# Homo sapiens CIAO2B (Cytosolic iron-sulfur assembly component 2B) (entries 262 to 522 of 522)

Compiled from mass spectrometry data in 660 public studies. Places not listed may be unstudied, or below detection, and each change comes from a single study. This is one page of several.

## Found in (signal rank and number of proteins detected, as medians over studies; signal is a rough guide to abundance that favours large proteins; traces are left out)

  K562 cells [#3100 of 6200 (15 studies, middle half 2300 to 3300)]
  OE19 cells [#2200 of 3200 (1 study)]
  embryonic stem cells [#3500 of 8100 (4 studies, 2500 to 6200)]
  MM6 cells [#3000 of 5900 (1 study)]
  CD4+ T cells [#3500 of 7700 (2 studies, 2900 to 4100)]
  cortical organoids [#3100 of 6100 (1 study)]
  PNT1A cells [#2900 of 5300 (1 study)]
  naive T cells [#2900 of 5400 (1 study)]
  EOL-1 cells [#3100 of 5900 (1 study)]
  ME-1 cells [#3000 of 5800 (1 study)]
  iPSC-derived astrocytes [#3100 of 6100 (2 studies, 2900 to 3300)]
  Flp-In 293 cells [#3500 of 7700 (1 study)]
  GAMG cells [#3300 of 7000 (2 studies, 2900 to 3800)]
  CD4+ CAR-T cells [#2900 of 5100 (1 study)]
  lung tumor [#2800 of 4700 (3 studies, 2300 to 4100)]
  cardiac organoids [#2900 of 5200 (2 studies, 2300 to 3600)]
  HGEK-16 gingival keratinocytes (Homo sapiens with Aggregatibacter aphrophilus with Aggregatibacter actinomycetemcomitans) [#2300 of 3300 (1 study)]
  hepatic progenitor cells [#2300 of 3400 (1 study)]
  22Rv1 cells [#2900 of 5200 (5 studies, 2200 to 3700)]
  HEK293A cells [#2700 of 4400 (1 study)]
  IGROV1 cells [#2900 of 5200 (1 study)]
  intestinal epithelial cell monolayers [#3000 of 5500 (1 study)]
  A549 cells (Homo sapiens with Influenza B virus) [#3000 of 5300 (1 study)]
  high-grade glioma [#2800 of 4600 (1 study)]
  BT-20 cells [#2600 of 4000 (1 study)]
  RPMI-8226 cells [#3200 of 6200 (2 studies, 3200 to 3300)]
  HEL92.1.7 cells [#3100 of 5800 (1 study)]
  NIH:OVCAR-3 cells [#2900 of 4900 (1 study)]
  SD-1 cells [#3100 of 5700 (1 study)]
  iPSC-derived cardiac cells [#3400 of 6800 (1 study)]
  low-grade serous ovarian carcinoma cell lines [#3000 of 5500 (1 study)]
  differentiated neural progenitor cells [#3200 of 5900 (1 study)]
  HEL cells [#3100 of 5500 (1 study)]
  MIA PaCa-2 cells [#3100 of 5600 (6 studies, 1800 to 4600)]
  HK-2 cells (Homo sapiens with Severe acute respiratory syndrome coronavirus 2) [#2700 of 4300 (1 study)]
  endometrium [#2600 of 4000 (1 study)]
  OVSAHO cells [#2900 of 5000 (1 study)]
  CA1 region of hippocampus [#3000 of 5300 (1 study)]
  OV231 cells [#3600 of 7200 (1 study)]
  skin [#2800 of 4300 (2 studies, 2300 to 3300)]
  THP-1 macrophages [#3200 of 5600 (3 studies, 2900 to 4200)]
  SNU-423 cells [#3400 of 6600 (1 study)]
  MOLT-4 cells [#3200 of 5600 (2 studies, 2800 to 3500)]
  Panc 10.05 cells [#3100 of 5500 (1 study)]
  jejunal enterocytes [#3300 of 6200 (1 study)]
  HAP1 cells [#3600 of 7100 (8 studies, middle half 3100 to 3700)]
  Ewing sarcoma xenograft tumors (Homo sapiens with Mus musculus) [#3200 of 5600 (1 study)]
  articular chondrocytes [#3600 of 7200 (1 study)]
  neuroblastoma cells [#2600 of 3800 (1 study)]
  SW1990 cells [#3600 of 7000 (1 study)]
  mesenchymal stem cells [#3600 of 7200 (2 studies, 2800 to 4400)]
  monocyte-derived mature dendritic cells (Homo sapiens with Human alphaherpesvirus 1) [#2700 of 3900 (1 study)]
  KMS-34 cells [#2900 of 4700 (1 study)]
  mature monocyte-derived dendritic cells [#2600 of 3800 (1 study)]
  MDA-MB-415 cells [#2700 of 4000 (1 study)]
  HFFF-TERT fibroblasts (Homo sapiens with human cytomegalovirus) [#3300 of 5800 (1 study)]
  peripheral blood mononuclear cells [#3500 of 6500 (2 studies, 2800 to 4100)]
  CD34+ hematopoietic stem/progenitor cells [#3600 of 7000 (1 study)]
  monocyte-derived mature dendritic cells [#2700 of 3900 (1 study)]
  Caco-2 cells [#3000 of 4900 (4 studies, 2500 to 4400)]
  cerebral organoids [#3200 of 5400 (3 studies, 3100 to 3200)]
  Capan-2 cells [#3100 of 4900 (1 study)]
  peripheral blood leukocytes [#2800 of 4100 (1 study)]
  fibroblasts [#3400 of 6100 (2 studies, 3200 to 3700)]
  T2 cells [#3000 of 4700 (1 study)]
  left ventricle [#3600 of 6700 (2 studies, 3500 to 3700)]
  MEL202 R625G-DEG cells [#3900 of 7900 (1 study)]
  SK-OV-3 cells [#3100 of 4900 (1 study)]
  hippocampus [#3200 of 5300 (1 study)]
  LPS141 cells [#3600 of 6600 (1 study)]
  colon [#3400 of 5800 (2 studies, 2300 to 4400)]
  NCI-H1975 cells [#3900 of 7900 (1 study)]
  ES-2 cells [#3100 of 4800 (1 study)]
  granulosa cells [#3000 of 4600 (1 study)]
  colorectal tumor [#4400 of 10000 (1 study)]
  SK-MEL-239 cells [#3000 of 4700 (1 study)]
  colon cancer cells [#3500 of 6100 (1 study)]
  induced hepatocytes [#3400 of 5900 (1 study)]
  peripheral blood leukemia cells [#3400 of 5600 (3 studies, 2800 to 3400)]
  ovarian tumor [#3800 of 7300 (3 studies, 3500 to 4400)]
  temporal cortex [#3300 of 5300 (1 study)]
  synovial fibroblasts [#3500 of 6000 (1 study)]
  Hep3B2.1-7 cells [#3700 of 6600 (1 study)]
  ML-2 cells [#3500 of 5800 (1 study)]
  HMC3 cells [#4100 of 8100 (2 studies, 2600 to 5600)]
  A431 cells [#4100 of 7900 (3 studies, 1500 to 4200)]
  T-REx-293 cells [#3900 of 7100 (2 studies, 3300 to 4400)]
  293T cells (Homo sapiens with Severe acute respiratory syndrome coronavirus 2) [#4000 of 7600 (1 study)]
  microglia [#3900 of 7200 (1 study)]
  heart left ventricle [#3800 of 6800 (2 studies, 2700 to 4900)]
  Huh7 cells (Homo sapiens with Severe acute respiratory syndrome coronavirus 2) [#3600 of 5900 (2 studies, 2500 to 4700)]
  A549 cells (Homo sapiens with Human adenovirus C serotype 5) [#3500 of 5600 (1 study)]
  iPSC-derived midbrain progenitor cells [#3800 of 6700 (1 study)]
  RS4;11 cells [#3600 of 5800 (1 study)]
  liver [#3300 of 4900 (5 studies, 2400 to 3300)]
  GSC456 glioblastoma stem cells [#3900 of 7000 (1 study)]
  peripheral blood AML blasts [#3500 of 5500 (1 study)]
  AGS cells [#3400 of 5300 (3 studies, 3000 to 3400)]
  breast [#4000 of 7300 (1 study)]
  dermal microvascular endothelial cells [#3800 of 6500 (1 study)]
  pericytes (Homo sapiens with Severe acute respiratory syndrome coronavirus 2) [#3800 of 6500 (1 study)]
  renal proximal tubular epithelial cells (Homo sapiens with BK polyomavirus) [#4100 of 7500 (1 study)]
  telencephalic organoids [#3700 of 5900 (1 study)]
  LS1034 cells [#4200 of 7900 (1 study)]
  cultured breast cell line [#4000 of 6900 (1 study)]
  293T cells [#4200 of 7600 (1 study)]
  urothelial cells [#4200 of 7500 (1 study)]
  HFF-1 cells (Homo sapiens with Human betaherpesvirus 5) [#3400 of 5100 (1 study)]
  urothelial cells (Homo sapiens with BK polyomavirus) [#4200 of 7500 (1 study)]
  pericytes (Homo sapiens with Human immunodeficiency virus 1 with Severe acute respiratory syndrome coronavirus 2) [#3900 of 6500 (1 study)]
  gastric cancer cell lines [#4200 of 7500 (1 study)]
  MDA-MB-468 cells [#4500 of 8800 (2 studies, 4300 to 4800)]
  WM239A cells [#4100 of 7200 (1 study)]
  skin tumor [#3900 of 6500 (1 study)]
  choroid plexus organoids [#3800 of 6300 (1 study)]
  AML blasts [#3400 of 5000 (1 study)]
  PSN1 cells [#4600 of 8900 (1 study)]
  NB1 cells [#4400 of 8300 (2 studies, 4400 to 4500)]
  bone marrow mesenchymal stromal cells [#3700 of 5800 (1 study)]
  renal proximal tubular epithelial cells [#4200 of 7500 (1 study)]
  HFFF-TERT fibroblasts (Homo sapiens with Human betaherpesvirus 5) [#4300 of 7800 (1 study)]
  KURAMOCHI cells [#3500 of 5100 (1 study)]
  SK-N-BE(2) cells (Homo sapiens with Human alphaherpesvirus 3) [#3700 of 5600 (1 study)]
  BLM cells [#4300 of 7700 (1 study)]
  OECM-1 cells [#4100 of 6700 (1 study)]
  SKOV3-IP1 cells [#4000 of 6300 (1 study)]
  hepatic stellate cells [#4000 of 6400 (1 study)]
  ARPE-19 cells [#4500 of 8300 (1 study)]
  interventricular septum [#3700 of 5400 (1 study)]
  VCaP cells [#4200 of 7100 (1 study)]
  IMR-90 cells [#4300 of 7500 (1 study)]
  PEO1 cells [#4000 of 6300 (1 study)]
  Ewing sarcoma cells [#4400 of 7300 (1 study)]
  iPSC-derived neurons [#4200 of 6900 (3 studies, 3500 to 4200)]
  SW620 cells [#4200 of 6800 (2 studies, 3900 to 4600)]
  lung [#5100 of 9800 (2 studies, 4200 to 6000)]
  kidney cortex [#4000 of 6200 (1 study)]
  D283 Med cells [#5000 of 9600 (1 study)]
  A549-hACE2 cells [#4300 of 6700 (1 study)]
  A549-hACE2 cells (Homo sapiens with Severe acute respiratory syndrome coronavirus 2) [#4300 of 6700 (1 study)]
  LNCaP cells [#4200 of 6300 (3 studies, 2500 to 4300)]
  placenta barrier model [#4500 of 7200 (1 study)]
  cancer cell lines [#4300 of 6600 (1 study)]
  cholangiocytes [#4600 of 7500 (1 study)]
  breast tumor [#4400 of 6700 (1 study)]
  HCCLM3 cells [#4100 of 5800 (1 study)]
  THP-1 macrophages (Homo sapiens with Vaccinia virus) [#4600 of 7200 (1 study)]
  colon goblet cells [#4400 of 6800 (1 study)]
  TT cells [#4900 of 8100 (1 study)]
  retinal pigment epithelium [#4600 of 7100 (1 study)]
  fibroblasts (Homo sapiens with human cytomegalovirus) [#4500 of 6600 (1 study)]
  kidney tubular epithelial cells [#5300 of 9200 (1 study)]
  KM12 cells [#4600 of 6700 (1 study)]
  K029A cells [#4500 of 6600 (1 study)]
  transplanted colon organoids [#4600 of 6700 (1 study)]
  HaCaT cells (Homo sapiens with Human alphaherpesvirus 1) [#4600 of 6600 (1 study)]
  SW1463 cells [#5300 of 8600 (1 study)]
  Merkel cell carcinoma xenograft tumor (Homo sapiens with Mus musculus) [#6000 of 11000 (1 study)]
  RC-K8 cells [#5200 of 7800 (1 study)]
  head and neck squamous cell carcinoma tumor [#5700 of 9200 (1 study)]
  prefrontal cortex [#5600 of 8500 (1 study)]
  SNU-C5 cells [#5400 of 8000 (1 study)]
  SNU-C5 cells (Homo sapiens with Escherichia coli) [#5900 of 9100 (1 study)]
  OCI-Ly1 cells [#5500 of 7900 (1 study)]

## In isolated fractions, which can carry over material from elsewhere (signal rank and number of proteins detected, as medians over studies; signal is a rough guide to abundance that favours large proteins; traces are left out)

  MDA-MB-231 cells, membranes [#410 of 4300 (1 study)]
  MDA-MB-231 cells, cytosol [#510 of 4200 (1 study)]
  MDA-MB-231 cells, nucleus [#560 of 4600 (1 study)]
  neuroblastoma xenograft, plasma membrane [#810 of 4500 (1 study)]
  BLaER1 cells, chromatin [#1000 of 4800 (1 study)]
  NGP cells, plasma membrane [#1200 of 5500 (1 study)]

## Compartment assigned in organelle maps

  cytosol [Flp-In 293 cells, HEK293 cells, iNeurons, A549 cells]

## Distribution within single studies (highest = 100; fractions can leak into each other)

  haematopoietic and lymphoid cancer cell lines 100, autonomic ganglia cancer cell lines 84, kidney cancer cell lines 75, skin cancer cell lines 70, down to thyroid cancer cells 37
  Kasumi-1 cells 100, NB4 cells 74, KG-1a cells 71, U-937 cells 70, down to MM1 cells 24
  SK-MEL-1 cells 100, A375 cells 98, RPMI-7951 cells 58, SH-4 cells 57, down to SK-MEL-3 cells 42
  COR-L24 cells 100, TT cells 33, KYSE-270 cells 13, SU.86.86 cells 11
  HLE cells 100, SNU-387 cells 69, PH5CH hepatocytes 66, Hep3B cells 58, down to HuH-6 cells 17
  SK-MEL-147 cells 100, MCF7 cells 90, NCI-H2030 cells 86, SK-MEL-2 cells 79, down to LPS141 cells 37
  Panc 10.05 cells 100, SW1990 cells 85, MIA PaCa-2 cells 54, PANC-1 cells 45, down to AsPC-1 cells 15
  HLE cells 100, PH5CH-LTm cells 68, SNU-387 cells 68, PH5CH cells 66, down to Huh-6 cells 17
  NCI-H1975 cells culture medium 100, NCI-H23 cells culture medium 84, NCI-H1437 cells culture medium 45
  fractions of neural stem cells: cytosol 100, whole 88, nucleus 38

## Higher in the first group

  3D culture vs 2D adherent culture, control shGFP cells [human A673 Ewing sarcoma cells]: 1.4× (n=3)
  EBV infection (4 days) vs uninfected [primary B cells isolated from human peripheral blood and cultured]: 2.1× (n=3)
  EBV infection (7 days) vs uninfected [primary B cells isolated from human peripheral blood and cultured]: 2× (n=3)
  EBV infection (14 days) vs uninfected [primary B cells isolated from human peripheral blood and cultured]: 1.8× (n=3)
  CHIR99021 vs untreated [concentrated conditioned medium of human bone marrow-derived multipotent stromal cells cultured in serum-free medium]: 1.8× (n=4)
  IFNα2a vs untreated, in USP18 knockout [human HAP1 cells]: quantified only in KO + IFN (n=3)
  heat shock vs control [crude chromatin fraction of human HEK293 cells]: 2.3× (n=3)
  heat shock followed by recovery vs control [crude chromatin fraction of human HEK293 cells]: 2.1× (n=3)
  HA-tagged Orf9b expression vs mock, in wild-type cells [human HEK293 cells grown on galactose medium]: quantified only in WT Orf9b (n=4)
  NDUFS2 knockout vs wild type [human HEK293T cells]: 1.6× (n=3)
  14 days on 2D polystyrene vs day 0 [CD34-positive hematopoietic stem cells from mobilized peripheral blood of healthy donors, expanded in vitro]: 1.5× (n=4)
  14 days on 3D PDMS scaffolds vs day 0 [CD34-positive hematopoietic stem cells from mobilized peripheral blood of healthy donors, expanded in vitro]: 1.5× (n=4)
  BSO vs untreated, in PSTK knockout cells [human HT-1080 cells]: 1.7× (n=5)
  MERS-CoV infection (24 h) vs mock [human Huh7 hepatoma cells]: 1.4× (n=3)
  day 3 vs day 0 of doxycycline-induced NGN3 differentiation [human NGN3-inducible iPSC-derived neurons (NGN3m line) differentiated in culture]: 1.6× (n=3)
  day 5 vs day 0 of doxycycline-induced NGN3 differentiation [human NGN3-inducible iPSC-derived neurons (NGN3m line) differentiated in culture]: 1.6× (n=3)
  HSV-1 (MOI 1, 5 days) vs mock infection [human iPSC-derived (KOLF2.1J) neurons differentiated for 21 days]: 1.6× (n=3)
  NASH vs healthy liver [liver biopsies from adults]: 2.3× (n=4)
  MDA-MB-231 triple-negative breast cancer cells vs non-tumorigenic MCF-10A cells [human MDA-MB-231 breast cancer cells vs human MCF-10A breast epithelial cells]: 2.5× (n=9)
  formalin-fixed paraffin-embedded vs fresh frozen preservation [WHO grade I meningioma tumour tissue from patients]: 1.8× (n=8)
  CAF-induced MDSC vs immature dendritic cells [monocyte-derived myeloid cells from healthy human blood donors]: quantified only in CAF-induced MDSC (n=3)
  IGF1 supplementation vs none, day 7 of differentiation [primary human myotubes differentiated in culture from skeletal muscle myoblasts in serum-free medium]: 1.9× (n=4)

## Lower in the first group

  22Rv1 prostate cancer cells vs benign RWPE-1 cells, both in MEM [human 22Rv1 prostate cancer cells vs human RWPE-1 benign prostate epithelial cells]: 2.2× (n=3)
  term vs second trimester gestation [extracellular vesicles isolated from human amniotic fluid]: 2.5× (n=6)
  osteogenic induction for 14 days vs growth medium (day 0), control shRNA cells [human ASC/TERT1 adipose-derived mesenchymal stem cells carrying a control shRNA vector]: 1.6× (n=3)
  ARDS vs healthy control [sorted CD14++CD16- classical blood monocytes of adults]: 13× (n=4)
  day 70 vs day 0 of differentiation [human cerebral organoids derived from stem cells]: 1.3× (n=4)
  cortical organoids (IDMA medium) vs undifferentiated iPSCs [10-week cortical organoids differentiated from human induced pluripotent stem cells vs human induced pluripotent stem cells (UCLiOO017-A-1 line)]: 2.7× (n=3)
  cortical organoids (BrainPhys medium) vs undifferentiated iPSCs [10-week cortical organoids differentiated from human induced pluripotent stem cells vs human induced pluripotent stem cells (UCLiOO017-A-1 line)]: 3× (n=3)
  covalent PIN1 inhibitor CL41 vs DMSO [cultured human cells]: 1.3× (n=2)
  120 days of differentiation vs undifferentiated stem cells [human neocortex-derived neuroepithelial stem cell cultures]: 1.8× (n=2)
  rosiglitazone vs solvent control [adipocytes differentiated in culture from stromal vascular fraction cells of human subcutaneous adipose tissue]: 2.3× (n=7)
  simvastatin (25 µM, 48 h) vs vehicle control [human HepG2 cells]: quantified only in control (n=3, technical repeats)
  ATG12 knockout vs wild type [day-12 induced neurons derived from human H9 embryonic stem cells]: 1.8× (n=3)
  day 60 vs day 5 of maturation, wild type [human iPSC-derived cardiomyocytes]: 6.3× (n=3)
  day 60 vs day 5 of maturation, cTnC D65A mutant [human iPSC-derived cardiomyocytes]: 5.9× (n=3)
  day 7 of differentiation vs day 0 iPSCs [human Ff-I01 iPSCs differentiated into hepatocyte-like cells in 2D culture]: 1.8× (n=3)
  day 9 of differentiation vs day 0 iPSCs [human Ff-I01 iPSCs differentiated into hepatocyte-like cells in 2D culture]: 1.9× (n=3)
  day 11 of differentiation vs day 0 iPSCs [human Ff-I01 iPSCs differentiated into hepatocyte-like cells in 2D culture]: 2.2× (n=3)
  day 13 of differentiation vs day 0 iPSCs [human Ff-I01 iPSCs differentiated into hepatocyte-like cells in 2D culture]: 2.4× (n=3); this study has 2 more such comparisons
  basal-out suspension culture vs Matrigel culture, both in differentiation medium for 6 days [human jejunal enteroids derived from adult stem cells]: 1.7× (n=4)
  apical-out suspension culture vs Matrigel culture, both in differentiation medium for 6 days [human jejunal enteroids derived from adult stem cells]: 2.1× (n=4)
  PMA vs untreated, in SNORD98-inactivated cells [human K562 cells with SNORD98 gene inactivated]: 1.7× (n=4)
  palbociclib (7 days) vs DMSO, in serum-containing medium [human MDA-MB-231 breast cancer cells]: 1.4× (n=2)
  WEHI-092 (10 µM, 24 h) vs DMSO [human MDA-MB-231 breast cancer cells]: 1.6× (n=4)
  radioresistant vs parental (radiosensitive) [human MDA-MB-231 triple-negative breast cancer cells]: 2.1× (n=3)
  0.5 µM decitabine vs untreated [human MOLM-13 acute myeloid leukemia cells]: 1.6× (n=4)
  100 nM crenolanib vs DMSO control [human MOLM-14 acute myeloid leukemia cells]: 1.3× (n=3)
  compound T (48 h) vs DMSO [human PC3 cells]: 1.5× (n=3)
  retinoic acid in 10% FBS for 6 days vs undifferentiated [human SH-SY5Y neuroblastoma cells]: 1.6× (n=3)
  500 nM decitabine vs untreated [human SKOV3-IP1 ovarian cancer cells]: 1.6× (n=3)
  TNF plus cycloheximide (24 h) vs before treatment [culture supernatant of human THP-1 cells]: 2.7× (n=4)
  MVA infection (12 h) vs mock-infected (12 h) [PMA-differentiated human THP-1 macrophages]: 1.4× (n=2)
  MVA infection with cytosine arabinoside (12 h) vs mock-infected (12 h) [PMA-differentiated human THP-1 macrophages]: 1.3× (n=2)
  reconditioning with whole blood vs decellularized [tissue-engineered human veins]: 2.3× (n=15)

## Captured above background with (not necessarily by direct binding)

  3xFLAG-AMBRA1 pull-down vs 3xFLAG alone [anti-FLAG pull-downs from human BT-12 atypical teratoid rhabdoid tumor cells]: 2.2× (n=5)
  ADAR1 p150 EAA mutant bait vs GFP control bait, no interferon [tagged-bait pull-downs from human Flp-In T-REx 293 cells]: 2.1× (n=3)
  anti-Protrudin immunoprecipitation vs no-antibody control [immunoprecipitates from DSP-crosslinked human HCT116 cells]: 4.4× (n=3)
  wild-type Sec61b pull-down vs control pull-down [Sec61b pull-downs from human HEK293 cells]: 38× (n=2)
  wild-type Sec61b pull-down with ER stress-inducing drug vs control pull-down [Sec61b pull-downs from human HEK293 cells]: 41× (n=2)
  wild-type iRhom2-3xHA pull-down vs GFP control [anti-HA immunoprecipitates from human HEK293 cells stably expressing GFP or HA-tagged mouse iRhom2]: 4.1× (n=3)
  FLAG-PYROXD1 pull-down vs parental control, without NADP+ [anti-FLAG immunoprecipitates from human HEK293 cells expressing FLAG-PYROXD1 vs anti-FLAG immunoprecipitates from human HEK293 cells (parental)]: quantified only in PYROXD1 no NADP+ (n=3)
  FLAG-PYROXD1 pull-down vs parental control, with NADP+ [anti-FLAG immunoprecipitates from human HEK293 cells expressing FLAG-PYROXD1 vs anti-FLAG immunoprecipitates from human HEK293 cells (parental)]: quantified only in PYROXD1 NADP+ (n=3)
  FLAG-RhoA induced with doxycycline vs no doxycycline [anti-FLAG pull-downs from human HEK293 cells stably expressing Gαq with doxycycline-inducible FLAG-RhoA]: 2.4× (n=3)
  STIM1-GFP pull-down vs GFP alone [anti-GFP pull-downs from whole cell lysates of human HEK293 cells]: quantified only in WCL STIM1-GFP (n=3)
  ARL6IP1 homodimer (V1-ARL6IP1/V2-ARL6IP1) pull-down vs Venus control [GFP-Trap pull-downs from human HEK293T cells transiently expressing split-Venus constructs]: quantified only in ARL6IP1 homodimer (n=3)
  ARL6IP1-FAM134B heterodimer (V1-ARL6IP1/V2-FAM134B) pull-down vs Venus control [GFP-Trap pull-downs from human HEK293T cells transiently expressing split-Venus constructs]: quantified only in Heterodimer (n=3)
  Flag-p62 pull-down vs empty vector pull-down [anti-Flag pull-downs from human HEK293T cells]: quantified only in Flag-p62 (n=3)
  D-DAM21 pull-down vs L-DAM21 pull-down [streptavidin pull-downs with biotinylated monobodies from human K562 cell lysate]: quantified only in D-DAM21 (n=3)
  Flag-UBL3 pull-down vs Flag empty vector [anti-FLAG pull-downs from human MDA-MB-231 cells]: 7.4× (n=3)

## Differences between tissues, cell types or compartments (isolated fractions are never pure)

  nucleus vs cytosol, resting cells [Homo sapiens CD4+ T cells]: 3.7× lower (n=3)
  membrane/organelle fraction vs cytosol, resting cells [Homo sapiens CD4+ T cells]: 3.3× lower (n=3)
  hepatic stellate cells vs hepatocytes [Homo sapiens]: 4.6× higher (n=3)
  HepG2 cells vs PH5CH hepatocytes [Homo sapiens]: 2.5× lower (n=3)
  KURAMOCHI vs NIHOVCAR3 cells [Homo sapiens]: 1.6× lower (n=6)
  KURAMOCHI vs CAOV3 cells [Homo sapiens]: 1.9× lower (n=6)
  liver sinusoidal endothelial cells vs hepatocytes [Homo sapiens]: 5.3× higher (n=3)
  nucleus vs whole cell input [human neural stem cells]: 2.3× lower (n=4)
  nucleus vs cytosol [human neural stem cells]: 2.6× lower (n=4)
  islets vs exocrine tissue, non-pregnant [Homo sapiens]: 1.5× higher (n=6)